Title: Drosophila melanogaster papi – Tudor and KH domain-containing protein homolog

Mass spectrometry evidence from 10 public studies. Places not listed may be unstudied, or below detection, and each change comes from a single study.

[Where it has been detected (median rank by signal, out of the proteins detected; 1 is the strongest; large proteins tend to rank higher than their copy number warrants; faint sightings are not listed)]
- prepupa	rank 1100 of 6900 (1 study)
- larva	rank 1600 of 5100 (2 studies, 1100 to 2200)
- testis	rank 2700 of 5700 (1 study)
- head	rank 3000 of 5800 (2 studies, 2500 to 3500)

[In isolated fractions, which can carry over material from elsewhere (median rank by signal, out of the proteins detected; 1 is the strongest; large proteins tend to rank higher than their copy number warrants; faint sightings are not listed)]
- L2-4 cells, final pellet	rank 490 of 3300 (1 study)
- S2 cells, lipid droplets	rank 630 of 4100 (1 study)

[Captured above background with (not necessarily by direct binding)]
- Shu-FLAG pull-down vs luciferase-FLAG pull-down — anti-FLAG pull-downs from Drosophila melanogaster OSCs expressing Shu-FLAG vs anti-FLAG pull-downs from Drosophila melanogaster OSCs expressing luciferase-FLAG — quantified only in Shu-FLAG (n=3)
- Zuc IP vs OreR control IP — immunoprecipitates from DTME-crosslinked ovaries of Drosophila melanogaster — quantified only in Zuc IP (n=3)
- UV crosslinked vs non-crosslinked — oligo-dT polyA+ RNA pull-downs from Drosophila S2 cells — quantified only in UV (n=3)